== Sus scrofa Tropomyosin alpha-3 chain (TPM3) ==

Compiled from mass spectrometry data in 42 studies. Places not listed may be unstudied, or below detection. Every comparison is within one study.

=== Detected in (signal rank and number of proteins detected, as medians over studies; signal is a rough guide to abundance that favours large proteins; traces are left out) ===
fermented sausage (Sus scrofa with Lactococcus lactis)	#20 of 1900 (1 study)
stomach fundus	#30 of 2400 (1 study)
airway leukocytes	#36 of 2400 (1 study)
lung	#52 of 4600 (1 study)
skeletal muscle	#48 of 1800 (4 studies, 40 to 55)
heart left ventricle	#71 of 2400 (2 studies, 62 to 80)
biceps femoris muscle	#44 of 910 (1 study)
skeletal muscle (thigh)	#63 of 1700 (1 study)
artery	#80 of 2100 (1 study)
lung lower lobe	#100 of 3200 (1 study)
triceps brachii muscle	#57 of 950 (1 study)
skeletal muscle (upper arm)	#76 of 1600 (1 study)
lung upper lobe	#100 of 2900 (1 study)
endometrium	#160 of 5100 (1 study)
pancreatic ductal organoids	#220 of 8300 (1 study)
kidney	#160 of 3300 (1 study)
right atrium	#200 of 5200 (1 study)
bladder urothelium	#69 of 490 (1 study)
stomach pylorus	#190 of 3000 (1 study)
cerebral cortex	#240 of 4600 (1 study)
right ventricle	#250 of 5000 (1 study)
lung	#240 of 4200 (2 studies, 86 to 400)
left atrium	#270 of 5200 (1 study)
cecum	#240 of 3500 (1 study)
left ventricle	#290 of 5000 (1 study)
liver	#280 of 3700 (2 studies, 220 to 330)
proximal colon	#270 of 3500 (1 study)
caudate nucleus	#350 of 5100 (1 study)
breast	#230 of 2200 (1 study)
heart	#240 of 2400 (1 study)
peripheral blood mononuclear cells	#290 of 2800 (1 study)
glomerulus	#210 of 1400 (1 study)
skeletal muscle	#160 of 780 (1 study)
pancreas	#490 of 6500 (2 studies, 150 to 840)
jejunum	#370 of 3500 (1 study)
distal colon	#450 of 3200 (1 study)
ileum	#510 of 3300 (1 study)
blood plasma	#280 of 1000 (1 study)
articular cartilage	#220 of 520 (1 study)
vocal fold	#390 of 1600 (1 study)
granulosa cells	#610 of 3700 (2 studies, 85 to 1100)
duodenum	#610 of 3500 (1 study)
heart	#520 of 1400 (1 study)
anterior pituitary cells	#1200 of 6400 (1 study)
pituitary gland	#1500 of 6400 (1 study)
sperm	#1100 of 1700 (1 study)

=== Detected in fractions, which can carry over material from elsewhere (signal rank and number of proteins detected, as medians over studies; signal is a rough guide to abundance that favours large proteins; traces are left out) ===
small intestine, extracellular matrix	#23 of 700 (1 study)
small intestine, decellularized extracellular matrix	#26 of 320 (1 study)
seminal plasma, extracellular vesicles	#70 of 1500 (4 studies, 37 to 120)
artery, decellularized extracellular matrix	#110 of 2400 (1 study)
stomach, decellularized extracellular matrix	#52 of 310 (1 study)
stomach, extracellular matrix	#70 of 560 (1 study)
kidney, cytosol	#140 of 1600 (1 study)
liver, cytosol	#260 of 1300 (1 study)
gastric parietal cells, tubulovesicles	#430 of 2400 (1 study)
gastric parietal cells, stimulation-associated vesicles	#440 of 2400 (1 study)

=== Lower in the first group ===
skeletal muscle (tibialis cranialis) of 3.5-month-old pigs | Duchenne muscular dystrophy model (DMD exon 52 deletion) vs wild type | 4.6-fold (n=3)